**XP_017297606.1 (stress-70 protein, mitochondrial), Kryptolebias marmoratus**

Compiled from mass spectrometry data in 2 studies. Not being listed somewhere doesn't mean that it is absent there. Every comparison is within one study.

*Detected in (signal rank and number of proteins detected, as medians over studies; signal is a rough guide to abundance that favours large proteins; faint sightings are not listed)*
  liver  rank 69 of 800 (1 study)
  forebrain  rank 150 of 1200 (1 study)
  brain  rank 140 of 810 (1 study)
  gonad  rank 200 of 370 (1 study)